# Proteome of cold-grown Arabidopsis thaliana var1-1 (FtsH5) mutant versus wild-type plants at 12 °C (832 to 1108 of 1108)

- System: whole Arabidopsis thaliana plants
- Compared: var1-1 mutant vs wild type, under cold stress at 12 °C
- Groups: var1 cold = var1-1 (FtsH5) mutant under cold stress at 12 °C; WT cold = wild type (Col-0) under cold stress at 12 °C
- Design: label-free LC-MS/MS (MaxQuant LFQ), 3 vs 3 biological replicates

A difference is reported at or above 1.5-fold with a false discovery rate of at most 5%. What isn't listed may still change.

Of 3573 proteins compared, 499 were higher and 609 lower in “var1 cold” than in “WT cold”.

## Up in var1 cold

| Gene | Accession | Protein | Fold | Consistent replicates |
| --- | --- | --- | --- | --- |
| SEC23B | Q8H0S3 | Protein transport protein SEC23 B | 1.7x | 3/3 |
| T23J7.130 | Q9STT3 | Aldose 1-epimerase | 1.7x | 3/3 |
| VSR4 | Q56ZQ3 | Vacuolar-sorting receptor 4 | 1.7x | 3/3 |
| At3g16530 | Q9LK72 | Lectin-like protein At3g16530 | 1.7x | 3/3 |
| At2g44310 | O64866 | Calcium-binding EF-hand family protein | 1.7x | 3/3 |
| MFP2 | Q9ZPI5 | Peroxisomal fatty acid beta-oxidation multifunctional protein MFP2 | 1.7x | 3/3 |
| GAL1 | Q9SEE5 | Galactokinase | 1.7x | 3/3 |
| F13I12.50 | Q9SD73 | At3g47000 | 1.7x | 3/3 |
| IGMT4 | Q9LPU8 | Indole glucosinolate O-methyltransferase 4 | 1.7x | 3/3 |
| At2g34250 | O80774 | AT2G34250 protein | 1.7x | 3/3 |
| RH47 | Q8W4E1 | DEAD-box ATP-dependent RNA helicase 47, mitochondrial | 1.7x | 3/3 |
| IDH1 | Q8LFC0 | Isocitrate dehydrogenase [NAD] regulatory subunit 1, mitochondrial | 1.7x | 3/3 |
| MCD7.8 | Q9FM97 | Pyruvate kinase | 1.7x | 3/3 |
| NAD-ME2 | Q8L7K9 | NAD-dependent malic enzyme 2, mitochondrial | 1.7x | 3/3 |
| GPX2 | O04922 | Probable glutathione peroxidase 2 | 1.7x | 3/3 |
| PGD3 | Q9FFR3 | 6-phosphogluconate dehydrogenase, decarboxylating 3, chloroplastic | 1.7x | 3/3 |
| MCCA | Q42523 | Methylcrotonoyl-CoA carboxylase subunit alpha, mitochondrial | 1.7x | 3/3 |
| GLP4 | P94014 | Germin-like protein subfamily 2 member 1 | 1.7x | 3/3 |
| At5g19860 | Q7XA63 | At5g19860 | 1.7x | 3/3 |
| CYP705A19 | Q9LJY8 | AT3g20100/MAL21_14 | 1.7x | 3/3 |
| CINV1 | Q9LQF2 | Alkaline/neutral invertase CINV1 | 1.7x | 3/3 |
| PUMP1 | O81845 | Mitochondrial uncoupling protein 1 | 1.7x | 3/3 |
| ALDH5F1 | Q9SAK4 | Succinate-semialdehyde dehydrogenase, mitochondrial | 1.7x | 3/3 |
| At5g14030 | Q94BY3 | Translocon-associated protein subunit beta | 1.7x | 3/3 |
| ASP3 | P46644 | Aspartate aminotransferase 3, chloroplastic | 1.7x | 3/3 |
| At3g05230 | Q9MA96 | Signal peptidase complex subunit 3A | 1.7x | 3/3 |
| BSL1 | Q8L7U5 | Serine/threonine-protein phosphatase BSL1 | 1.7x | 3/3 |
| HOL1 | Q0WP12 | Thiocyanate methyltransferase 1 | 1.7x | 3/3 |
| AAE3 | Q9SMT7 | Oxalate--CoA ligase | 1.7x | 3/3 |
| SDR1 | Q9M2E2 | (+)-neomenthol dehydrogenase | 1.7x | 3/3 |
| FQR1/At4g27270 | Q9LSQ5 | NAD(P)H dehydrogenase (quinone) FQR1 | 1.7x | 3/3 |
| At4g22670 | Q93YR3 | FAM10 family protein At4g22670 | 1.7x | 3/3 |
| AKR4C9 | Q0PGJ6 | NADPH-dependent aldo-keto reductase, chloroplastic | 1.7x | 3/3 |
| M3E9.200 | Q93XY7 | Antitermination NusB domain-containing protein | 1.7x | 3/3 |
| GLL23 | Q8W4H8 | Inactive GDSL esterase/lipase-like protein 23 | 1.7x | 3/3 |
| BIP2 | Q39043 | Heat shock 70 kDa protein BIP2 | 1.7x | 3/3 |
| AHASS1 | Q93YZ7 | Acetolactate synthase small subunit 1, chloroplastic | 1.6x | 3/3 |
| GPX3 | O22850 | Probable glutathione peroxidase 3, mitochondrial | 1.6x | 2/2 |
| At3g62580 | F4IYB7 | Late embryogenesis abundant protein (LEA) family protein | 1.6x | 3/3 |
| APP1 | F4JQH3 | Aminopeptidase P1 | 1.6x | 3/3 |
| PES1 | Q9ZVN2 | Phytyl ester synthase 1, chloroplastic | 1.6x | 3/3 |
| CNX1 | P29402 | Calnexin homolog 1 | 1.6x | 3/3 |
| HSP70-9 | Q8GUM2 | Heat shock 70 kDa protein 9, mitochondrial | 1.6x | 3/3 |
| THA2 | Q9FPH3 | Probable low-specificity L-threonine aldolase 2 | 1.6x | 3/3 |
| CRL1 | O22809 | NAD(P)-binding Rossmann-fold superfamily protein | 1.6x | 3/3 |
| RD21A | P43297 | Cysteine proteinase RD21A | 1.6x | 3/3 |
| ACO1 | Q42560 | Aconitate hydratase 1 | 1.6x | 3/3 |
| ACX1 | O65202 | Peroxisomal acyl-coenzyme A oxidase 1 | 1.6x | 3/3 |
| ACA4 | O22218 | Calcium-transporting ATPase 4, plasma membrane-type | 1.6x | 3/3 |
| ATX1 | Q94BT9 | Copper transport protein ATX1 | 1.6x | 3/3 |
| ACLA-3 | O80526 | ATP-citrate synthase alpha chain protein 3 | 1.6x | 3/3 |
| CHI-B | P19171 | Basic endochitinase B | 1.6x | 3/3 |
| At1g29040 | F4HZV2 | 50S ribosomal protein L34 | 1.6x | 3/3 |
| FAAH | Q7XJJ7 | Fatty acid amide hydrolase | 1.6x | 3/3 |
| ERD7 | O48832 | Protein EARLY-RESPONSIVE TO DEHYDRATION 7, chloroplastic | 1.6x | 3/3 |
| RPS23B/RPS23A | P49201 | Small ribosomal subunit protein uS12y | 1.6x | 3/3 |
| ALEU | Q8H166 | Thiol protease aleurain | 1.6x | 3/3 |
| At2g18330 | Q9ZPW5 | AAA-type ATPase family protein | 1.6x | 3/3 |
| APM1 | Q8VZH2 | Aminopeptidase M1 | 1.6x | 3/3 |
| LAP1 | P30184 | Leucine aminopeptidase 1 | 1.6x | 3/3 |
| UGT85A1 | Q9SK82 | UDP-glycosyltransferase 85A1 | 1.6x | 3/3 |
| CYP89A5 | Q9XIQ1 | Cytochrome P450, family 89, subfamily A, polypeptide 5 | 1.6x | 3/3 |
| PXM16 | O22941 | Insulin-degrading enzyme-like 1, peroxisomal | 1.6x | 3/3 |
| FAH | Q8RW90 | Fumarylacetoacetase | 1.6x | 3/3 |
| CLPP5 | Q9S834 | ATP-dependent Clp protease proteolytic subunit 5, chloroplastic | 1.6x | 3/3 |
| At2g33210 | Q8L7B5 | Chaperonin CPN60-like 1, mitochondrial | 1.6x | 3/3 |
| At3g60440 | F4JBU0 | Phosphoglycerate mutase family protein | 1.6x | 3/3 |
| At4g38220 | Q8S9L3 | Aminoacylase-1 | 1.6x | 3/3 |
| CYP73A5 | P92994 | Trans-cinnamate 4-monooxygenase | 1.6x | 3/3 |
| ACO3 | Q9SIB9 | Aconitate hydratase 3, mitochondrial | 1.5x | 3/3 |
| At5g55070 | Q9FLQ4 | Dihydrolipoyllysine-residue succinyltransferase component of 2-oxoglutarate dehydrogenase complex 1, mitochondrial | 1.5x | 3/3 |
| At5g19440 | Q29Q34 | At5g19440 | 1.5x | 3/3 |
| DSK2B | Q9SII8 | Ubiquitin domain-containing protein DSK2b | 1.5x | 3/3 |
| At5g06060 | Q9LHT0 | Tropinone reductase homolog At5g06060 | 1.5x | 3/3 |
| NUDT3 | Q8L831 | Nudix hydrolase 3 | 1.5x | 3/3 |
| SLP1 | Q93VP9 | SPFH/Band 7/PHB domain-containing membrane-associated protein family | 1.5x | 3/3 |
| PHB1 | O49460 | Prohibitin-1, mitochondrial | 1.5x | 3/3 |
| DJ1A | Q9FPF0 | Protein DJ-1 homolog A | 1.5x | 3/3 |
| ADH2 | Q96533 | Alcohol dehydrogenase class-3 | 1.5x | 3/3 |
| SEC24B | Q9M291 | Protein transport protein SEC24 B | 1.5x | 3/3 |
| TPS7 | Q9LMI0 | Probable alpha,alpha-trehalose-phosphate synthase [UDP-forming] 7 | 1.5x | 3/3 |
| CARK1 | Q9LUT0 | Receptor-like cytoplasmic kinase 1 | 1.5x | 3/3 |
| T5P19_110 | Q9LXZ4 | GroES-like zinc-binding alcohol dehydrogenase family protein | 1.5x | 3/3 |
| GSTU24 | Q9SHH6 | Glutathione S-transferase U24 | 1.5x | 3/3 |
| At4g08520 | Q8H1F4 | Coatomer subunit zeta-3 | 1.5x | 3/3 |
| LACS8 | Q9SJD4 | Long chain acyl-CoA synthetase 8 | 1.5x | 3/3 |
| OXP1 | Q9FIZ7 | 5-oxoprolinase 1 | 1.5x | 3/3 |
| RNJ | Q84W56 | Ribonuclease J | 1.5x | 3/3 |
| PPI1 | O23144 | Proton pump-interactor 1 | 1.5x | 3/3 |
| GDI1 | Q96254 | Guanosine nucleotide diphosphate dissociation inhibitor 1 | 1.5x | 3/3 |
| VEP1 | Q9STX2 | 3-oxo-Delta(4,5)-steroid 5-beta-reductase | 1.5x | 3/3 |
| SGT1B | Q9SUT5 | Protein SGT1 homolog B | 1.5x | 3/3 |
| FAHD1/FAHD2 | Q93ZE5 | Oxaloacetate tautomerase FAHD1, mitochondrial | 1.5x | 3/3 |

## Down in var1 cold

| Gene name | Accession | Protein name | Fold | Consistent replicates |
| --- | --- | --- | --- | --- |
| CPFTSY | O80842 | Cell division protein FtsY homolog, chloroplastic | 2.1x | 3/3 |
| ABC1K1 | Q8RWG1 | Protein ACTIVITY OF BC1 COMPLEX KINASE 1, chloroplastic | 2.1x | 3/3 |
| EMB86 | Q9FFC7 | Alanine--tRNA ligase, chloroplastic/mitochondrial | 2.1x | 3/3 |
| GRH1 | Q9ZR12 | GRR1-like protein 1 | 2.1x | 3/3 |
| PETs | Q9SZD6 | Polyprotein of EF-Ts, chloroplastic | 2x | 3/3 |
| BGAL2 | Q9LFA6 | Beta-galactosidase 2 | 2x | 3/3 |
| APK1 | Q43295 | Adenylyl-sulfate kinase 1, chloroplastic | 2x | 2/2 |
| At1g67280 | Q8W593 | Probable lactoylglutathione lyase, chloroplastic | 2x | 3/3 |
| DEGP2 | O82261 | Protease Do-like 2, chloroplastic | 2x | 3/3 |
| FFC | P37107 | Signal recognition particle subunit SRP54, chloroplastic | 2x | 3/3 |
| FLR1 | Q9LH52 | Leucine-rich repeat protein FLOR 1 | 2x | 2/2 |
| HSK | Q8L7R2 | Homoserine kinase | 2x | 3/3 |
| DL3551W | F4JJC1 | HAT transposon superfamily | 2x | 3/3 |
| TKL-1 | Q8RWV0 | Transketolase-1, chloroplastic | 2x | 3/3 |
| DHDPS1 | Q9LZX6 | 4-hydroxy-tetrahydrodipicolinate synthase 1, chloroplastic | 2x | 3/3 |
| TUBA4/TUBA2 | Q0WV25 | Tubulin alpha-4 chain | 2x | 3/3 |
| FLS1 | Q96330 | Flavonol synthase/flavanone 3-hydroxylase | 2x | 3/3 |
| TPT | Q9ZSR7 | Triose phosphate/phosphate translocator TPT, chloroplastic | 2x | 3/3 |
| SDP | Q94AJ9 | Nucleic acid-binding, OB-fold-like protein | 2x | 3/3 |
| RPL24 | P92959 | Large ribosomal subunit protein uL24c | 2x | 3/3 |
| CSI1 | F4IIM1 | Protein CELLULOSE SYNTHASE INTERACTIVE 1 | 2x | 3/3 |
| PME44 | Q9SMY7 | Probable pectinesterase/pectinesterase inhibitor 44 | 2x | 3/3 |
| FAD7 | P46310 | sn-2 acyl-lipid omega-3 desaturase (ferredoxin), chloroplastic | 2x | 3/3 |
| At3g02730 | Q9XFH8 | Thioredoxin F1, chloroplastic | 2x | 3/3 |
| ABCC14 | Q9LZJ5 | ABC transporter C family member 14 | 2x | 3/3 |
| SBT1.4 | Q9LVJ1 | Subtilisin-like protease SBT1.4 | 2x | 3/3 |
| GAPA1 | P25856 | Glyceraldehyde-3-phosphate dehydrogenase GAPA1, chloroplastic | 2x | 3/3 |
| At1g75280 | P52577 | Isoflavone reductase homolog P3 | 2x | 3/3 |
| BCAT3 | Q9M401 | Branched-chain-amino-acid aminotransferase 3, chloroplastic | 2x | 3/3 |
| At1g29670 | Q9C7N4 | GDSL esterase/lipase At1g29670 | 2x | 3/3 |
| CDSP32 | Q9SGS4 | Thioredoxin-like protein CDSP32, chloroplastic | 2x | 3/3 |
| At1g32060 | P25697 | Phosphoribulokinase, chloroplastic | 2x | 3/3 |
| WLIM1 | Q94JX5 | LIM domain-containing protein WLIM1 | 2x | 3/3 |
| RAF1.1 | Q9LKR8 | Rubisco accumulation factor 1.1, chloroplastic | 2x | 3/3 |
| DHAR1 | Q9FWR4 | Glutathione S-transferase DHAR1, mitochondrial | 2x | 3/3 |
| PRXQ | Q9LU86 | Peroxiredoxin Q, chloroplastic | 2x | 3/3 |
| At5g66550 | A0A1P8BDN0 | Maf-like protein | 1.9x | 3/3 |
| RBP47C' | Q9SX80 | Polyadenylate-binding protein RBP47C' | 1.9x | 3/3 |
| CDI | Q9XIP8 | Protein CDI | 1.9x | 2/2 |
| At1g62780 | Q8VY70 | Dimethylallyl, adenosine tRNA methylthiotransferase | 1.9x | 3/3 |
| MBD10 | Q9XI36 | Methyl-CpG-binding domain-containing protein 10 | 1.9x | 2/2 |
| GAPB | P25857 | Glyceraldehyde-3-phosphate dehydrogenase GAPB, chloroplastic | 1.9x | 3/3 |
| SVR3 | F4K410 | Putative elongation factor TypA-like SVR3, chloroplastic | 1.9x | 3/3 |
| ZDS1 | Q38893 | Zeta-carotene desaturase, chloroplastic/chromoplastic | 1.9x | 3/3 |
| JAL34 | O04310 | Jacalin-related lectin 34 | 1.9x | 3/3 |
| TIM | Q9SKP6 | Triosephosphate isomerase, chloroplastic | 1.9x | 3/3 |
| At1g36730 | Q9C8F1 | Probable eukaryotic translation initiation factor 5-1 | 1.9x | 3/3 |
| At5g66470 | Q8VZ74 | GTPase ERA-like, chloroplastic | 1.9x | 3/3 |
| GLDP1 | Q94B78 | Glycine dehydrogenase (decarboxylating) 1, mitochondrial | 1.9x | 3/3 |
| RPL11 | Q9MAP3 | Large ribosomal subunit protein uL11c | 1.9x | 3/3 |
| CRD1 | Q9M591 | Magnesium-protoporphyrin IX monomethyl ester [oxidative] cyclase, chloroplastic | 1.9x | 3/3 |
| At3g20370 | A0A1I9LRA3 | TRAF-like family protein | 1.9x | 3/3 |
| SKS4 | O65449 | At4g22010 | 1.9x | 3/3 |
| ZW9 | Q9SLV3 | At1g58270/F19C14_8 | 1.9x | 3/3 |
| RPL21 | P51412 | Large ribosomal subunit protein bL21c | 1.9x | 3/3 |
| At2g30620 | P26569 | Histone H1.2 | 1.9x | 3/3 |
| PFP-BETA1 | Q8W4M5 | Pyrophosphate--fructose 6-phosphate 1-phosphotransferase subunit beta 1 | 1.9x | 3/3 |
| GAPA2 | Q9LPW0 | Glyceraldehyde-3-phosphate dehydrogenase GAPA2, chloroplastic | 1.9x | 3/3 |
| CPEFG | Q9SI75 | Elongation factor G, chloroplastic | 1.9x | 3/3 |
| BXL6 | Q9LXA8 | Probable beta-D-xylosidase 6 | 1.9x | 2/2 |
| KCS9 | Q9SIX1 | 3-ketoacyl-CoA synthase 9 | 1.9x | 3/3 |
| GGAT2 | Q9S7E9 | Glutamate--glyoxylate aminotransferase 2 | 1.9x | 2/2 |
| RCCR | Q8LDU4 | Red chlorophyll catabolite reductase, chloroplastic | 1.9x | 3/3 |
| LON2 | O64948 | Lon protease homolog 2, peroxisomal | 1.9x | 3/3 |
| HEXO3 | Q8L7S6 | Beta-hexosaminidase 3 | 1.9x | 3/3 |
| RPL1 | Q9LY66 | Large ribosomal subunit protein uL1c | 1.8x | 3/3 |
| BCCP1 | Q42533 | Biotin carboxyl carrier protein of acetyl-CoA carboxylase 1, chloroplastic | 1.8x | 3/3 |
| PDF2.3 | Q9ZUL7 | Defensin-like protein 1 | 1.8x | 3/3 |
| JAL35 | O04309 | Jacalin-related lectin 35 | 1.8x | 3/3 |
| ABCG7 | Q9ZU35 | ABC transporter G family member 7 | 1.8x | 2/2 |
| dl3740c | O23392 | HSR201-like protein | 1.8x | 3/3 |
| At4g11860 | Q8LE63 | FAM63A-like protein (DUF544) | 1.8x | 2/2 |
| GRXC5 | Q8GWS0 | Glutaredoxin-C5, chloroplastic | 1.8x | 3/3 |
| T7M13.8 | Q9SG90 | Alpha/beta-Hydrolases superfamily protein | 1.8x | 3/3 |
| At4g28706 | Q944J2 | At4g29227 | 1.8x | 3/3 |
| AHA1 | P20649 | ATPase 1, plasma membrane-type | 1.8x | 3/3 |
| AGT1 | Q56YA5 | Serine--glyoxylate aminotransferase | 1.8x | 3/3 |
| CYP18-3 | P34790 | Peptidyl-prolyl cis-trans isomerase CYP18-3 | 1.8x | 3/3 |
| GRF8 | P48348 | 14-3-3-like protein G-BOX factor 14 kappa | 1.8x | 3/3 |
| GUN4 | Q9LX31 | Tetrapyrrole-binding protein, chloroplastic | 1.8x | 3/3 |
| F15G16.210 | Q9M356 | Eukaryotic aspartyl protease family protein | 1.8x | 3/3 |
| HMT-2 | Q9M1W4 | Homocysteine S-methyltransferase 2 | 1.8x | 3/3 |
| PAL1 | P35510 | Phenylalanine ammonia-lyase 1 | 1.8x | 3/3 |
| SBT4.12 | Q8L7D2 | Subtilisin-like protease SBT4.12 | 1.8x | 3/3 |
| GSTU8 | Q9SR36 | Glutathione S-transferase U8 | 1.8x | 2/2 |
| SYT1 | Q9SKR2 | Synaptotagmin-1 | 1.8x | 3/3 |
| SWIB6 | Q93W30 | Expressed protein | 1.8x | 3/3 |
| PME3 | O49006 | Pectinesterase/pectinesterase inhibitor 3 | 1.8x | 3/3 |
| BFRUCT3 | Q43348 | Acid beta-fructofuranosidase 3, vacuolar | 1.8x | 3/3 |
| CHLI1 | P16127 | Magnesium-chelatase subunit ChlI-1, chloroplastic | 1.8x | 3/3 |
| GGT3 | Q9M0G0 | Glutathione hydrolase 3 | 1.8x | 3/3 |
| F3H | Q9S818 | Naringenin,2-oxoglutarate 3-dioxygenase | 1.8x | 3/3 |
| PIP1-2 | Q06611 | Aquaporin PIP1-2 | 1.8x | 3/3 |
| AMY3 | Q94A41 | Alpha-amylase 3, chloroplastic | 1.8x | 3/3 |
| SQD1 | O48917 | UDP-sulfoquinovose synthase, chloroplastic | 1.8x | 3/3 |
| MJC20.18 | Q8RWR9 | Uncharacterized protein At5g42070 | 1.8x | 3/3 |
| At1g50450 | Q94BZ0 | At1g50450/F11F12_20 | 1.8x | 3/3 |
| HEME2 | O22886 | Uroporphyrinogen decarboxylase 2, chloroplastic | 1.7x | 3/3 |
| At4g11410 | Q9LDY7 | NAD(P)-binding Rossmann-fold superfamily protein | 1.7x | 3/3 |
| At3g15360 | Q9SEU6 | Thioredoxin M4, chloroplastic | 1.7x | 3/3 |
| RPS10 | Q9LK61 | Small ribosomal subunit protein uS10c | 1.7x | 3/3 |
| NAI2 | Q9LSB4 | TSA1-like protein | 1.7x | 3/3 |
| At1g73110 | Q9AST9 | Ribulose bisphosphate carboxylase/oxygenase activase, chloroplastic | 1.7x | 3/3 |
| At4g30220 | Q9SUM2 | Probable small nuclear ribonucleoprotein F | 1.7x | 3/3 |
| SHM1 | Q9SZJ5 | Serine hydroxymethyltransferase 1, mitochondrial | 1.7x | 3/3 |
| BAM2 | O65258 | Beta-amylase 2, chloroplastic | 1.7x | 3/3 |
| ADG2 | P55229 | Glucose-1-phosphate adenylyltransferase large subunit 1, chloroplastic | 1.7x | 3/3 |
| At1g74260 | Q9M8D3 | Probable phosphoribosylformylglycinamidine synthase, chloroplastic/mitochondrial | 1.7x | 3/3 |
| GLDP2 | O80988 | Glycine dehydrogenase (decarboxylating) 2, mitochondrial | 1.7x | 3/3 |
| rpoB | P50546 | DNA-directed RNA polymerase subunit beta | 1.7x | 3/3 |
| SKU5 | Q9SU40 | Monocopper oxidase-like protein SKU5 | 1.7x | 3/3 |
| T32B20.g | Q9LKU3 | Tetratricopeptide repeat (TPR)-like superfamily protein | 1.7x | 3/3 |
| PGDH3 | Q9LT69 | D-3-phosphoglycerate dehydrogenase 3, chloroplastic | 1.7x | 3/3 |
| GSA2 | Q42522 | Glutamate-1-semialdehyde 2,1-aminomutase 2, chloroplastic | 1.7x | 3/3 |
| RPL4 | O50061 | Large ribosomal subunit protein uL4c | 1.7x | 3/3 |
| BSD2 | Q9SN73 | Protein BUNDLE SHEATH DEFECTIVE 2, chloroplastic | 1.7x | 3/3 |
| HISN4 | Q9SZ30 | Imidazole glycerol phosphate synthase hisHF, chloroplastic | 1.7x | 3/3 |
| SSU3 | Q9LYT7 | 3-isopropylmalate dehydratase small subunit 3 | 1.7x | 3/3 |
| At5g24165 | Q8LDQ8 | At5g24165 | 1.7x | 3/3 |
| NAT6 | Q27GI3 | Nucleobase-ascorbate transporter 6 | 1.7x | 3/3 |
| CAP1 | O65902 | Cyclase-associated protein 1 | 1.7x | 3/3 |
| SRRP1 | Q9LK47 | AT3g23700/MYM9_3 | 1.7x | 3/3 |
| BGLU23 | Q9SR37 | Beta-glucosidase 23 | 1.7x | 3/3 |
| PAP1 | O81439 | Probable plastid-lipid-associated protein 1, chloroplastic | 1.7x | 3/3 |
| BGLU18 | Q9SE50 | Beta-D-glucopyranosyl abscisate beta-glucosidase | 1.7x | 3/3 |
| LACS9 | Q9CAP8 | Long chain acyl-CoA synthetase 9, chloroplastic | 1.7x | 3/3 |
| SKS5 | Q9SGR6 | AT1G76160 protein | 1.7x | 3/3 |
| CESA3 | Q941L0 | Cellulose synthase A catalytic subunit 3 [UDP-forming] | 1.7x | 3/3 |
| GRF7 | Q96300 | 14-3-3-like protein GF14 nu | 1.7x | 3/3 |
| At5g48480 | Q9LV66 | Uncharacterized protein At5g48480 | 1.6x | 3/3 |
| TIC214 | P56785 | Protein TIC 214 | 1.6x | 3/3 |
| RPP2A | P51407 | Large ribosomal subunit protein P2z | 1.6x | 3/3 |
| MP3 | Q9SK39 | Probable steroid-binding protein 3 | 1.6x | 3/3 |
| G6PD1 | Q43727 | Glucose-6-phosphate 1-dehydrogenase 1, chloroplastic | 1.6x | 3/3 |
| DSP4 | Q9FEB5 | Phosphoglucan phosphatase DSP4, chloroplastic | 1.6x | 3/3 |
| GLP1 | P94040 | Germin-like protein subfamily 3 member 1 | 1.6x | 3/3 |
| PHS2 | Q9SD76 | Alpha-glucan phosphorylase 2, cytosolic | 1.6x | 3/3 |
| At3g28460 | A0A1I9LP46 | Methyltransferase | 1.6x | 3/3 |
| PSRP2 | Q8VYM4 | Small ribosomal subunit protein cS22 | 1.6x | 3/3 |
| OEP161 | Q9ZV24 | Outer envelope pore protein 16-1, chloroplastic | 1.6x | 3/3 |
| CP29B | Q9ZUU4 | RNA-binding protein CP29B, chloroplastic | 1.6x | 3/3 |
| MMI9.18 | Q9LVA4 | Plant invertase/pectin methylesterase inhibitor superfamily protein | 1.6x | 3/3 |
| EMB3003 | Q9C8P0 | Dihydrolipoyllysine-residue acetyltransferase component 5 of pyruvate dehydrogenase complex, chloroplastic | 1.6x | 3/3 |
| GLN1-3 | Q9LVI8 | Glutamine synthetase cytosolic isozyme 1-3 | 1.6x | 3/3 |
| ADK1 | Q9SF85 | Adenosine kinase 1 | 1.6x | 3/3 |
| ATTI3 | O22867 | Defensin-like protein 194 | 1.6x | 3/3 |
| CLPC2 | Q9SXJ7 | Chaperone protein ClpC2, chloroplastic | 1.6x | 3/3 |
| MS2 | Q9SRV5 | 5-methyltetrahydropteroyltriglutamate--homocysteine methyltransferase 2 | 1.6x | 3/3 |
| COR47 | P31168 | Dehydrin COR47 | 1.6x | 3/3 |
| KCR1 | Q8L9C4 | Very-long-chain 3-oxoacyl-CoA reductase 1 | 1.6x | 3/3 |
| DAPF | Q9LFG2 | Diaminopimelate epimerase, chloroplastic | 1.6x | 3/3 |
| CPK32 | Q6NLQ6 | Calcium-dependent protein kinase 32 | 1.6x | 3/3 |
| BGAL1 | Q9SCW1 | Beta-galactosidase 1 | 1.6x | 3/3 |
| PER22 | P24102 | Peroxidase 22 | 1.6x | 3/3 |
| PTAC17 | Q9M8L6 | At1g80480 | 1.6x | 3/3 |
| GSTL2 | Q9M2W2 | Glutathione S-transferase L2, chloroplastic | 1.6x | 3/3 |
| SHM4 | O23254 | Serine hydroxymethyltransferase 4 | 1.6x | 3/3 |
| At1g04430 | Q940J9 | Probable methyltransferase PMT8 | 1.6x | 3/3 |
| ASPG1 | Q9LS40 | Protein ASPARTIC PROTEASE IN GUARD CELL 1 | 1.6x | 3/3 |
| MTHFR2 | O80585 | Methylenetetrahydrofolate reductase (NADH) 2 | 1.6x | 3/3 |
| ALDH11A3 | Q1WIQ6 | NADP-dependent glyceraldehyde-3-phosphate dehydrogenase | 1.6x | 3/3 |
| RHM2 | Q9LPG6 | Trifunctional UDP-glucose 4,6-dehydratase/UDP-4-keto-6-deoxy-D-glucose 3,5-epimerase/UDP-4-keto-L-rhamnose-reductase RHM2 | 1.6x | 3/3 |
| ALB3 | Q8LBP4 | Inner membrane protein ALBINO3, chloroplastic | 1.6x | 3/3 |
| PDH-E1 ALPHA | O24457 | Pyruvate dehydrogenase E1 component subunit alpha-3, chloroplastic | 1.6x | 3/3 |
| GATA | Q9LI77 | Glutamyl-tRNA(Gln) amidotransferase subunit A, chloroplastic/mitochondrial | 1.6x | 3/3 |
| AXS2 | Q9SGE0 | UDP-D-apiose/UDP-D-xylose synthase 2 | 1.6x | 3/3 |
| PAT | Q9SIE1 | Bifunctional aspartate aminotransferase and glutamate/aspartate-prephenate aminotransferase | 1.5x | 3/3 |
| AKR2B | Q29Q26 | Ankyrin repeat domain-containing protein 2B | 1.5x | 3/3 |
| TRXM2 | Q9SEU8 | Thioredoxin M2, chloroplastic | 1.5x | 3/3 |
| REC1 | F4HS99 | Protein REDUCED CHLOROPLAST COVERAGE 1 | 1.5x | 3/3 |
| U2AF65A | O23212 | Splicing factor U2af large subunit A | 1.5x | 3/3 |
| At1g07660 | P59259 | Histone H4 | 1.5x | 3/3 |
| AHA2 | P19456 | ATPase 2, plasma membrane-type | 1.5x | 3/3 |
| T3M22.5 | Q9C535 | Metallo-hydrolase/oxidoreductase superfamily protein | 1.5x | 3/3 |
| PP2AA1 | Q38845 | Serine/threonine-protein phosphatase 2A 65 kDa regulatory subunit A alpha isoform | 1.5x | 3/3 |
| PDF1B | Q9FUZ2 | Peptide deformylase 1B, chloroplastic/mitochondrial | 1.5x | 3/3 |
| ACR11 | Q9FZ47 | ACT domain-containing protein ACR11 | 1.5x | 3/3 |
| ALY2 | Q8L719 | THO complex subunit 4B | 1.5x | 3/3 |
| AOC2 | Q9LS02 | Allene oxide cyclase 2, chloroplastic | 1.5x | 2/2 |
| CHLD | Q9SJE1 | Magnesium-chelatase subunit ChlD, chloroplastic | 1.5x | 3/3 |
| GGAT1 | Q9LR30 | Glutamate--glyoxylate aminotransferase 1 | 1.5x | 3/3 |
| RGGA | O23523 | RGG repeats nuclear RNA binding protein A | 1.5x | 3/3 |
| CAD9 | P42734 | Probable cinnamyl alcohol dehydrogenase 9 | 1.5x | 3/3 |
| PAP12 | Q8LAP6 | Probable plastid-lipid-associated protein 12, chloroplastic | 1.5x | 3/3 |